## Canis lupus ERGIC2 (ERGIC and golgi 2)

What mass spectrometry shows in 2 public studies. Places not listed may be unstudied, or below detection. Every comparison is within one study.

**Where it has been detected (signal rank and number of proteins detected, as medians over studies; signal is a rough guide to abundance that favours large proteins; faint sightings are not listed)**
endothelial colony-forming cells | no. 4600 of 7200 (1 study)

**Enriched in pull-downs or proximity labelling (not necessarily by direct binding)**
anti-GFP pull-downs from MDCK-C7 cells expressing tagged human claudins or GFP; claudin 11 pull-down vs GFP alone: 2.9-fold (n=4)
anti-GFP pull-downs from MDCK-C7 cells expressing tagged human claudins or GFP; claudin 12 pull-down vs GFP alone: 2.7-fold (n=4)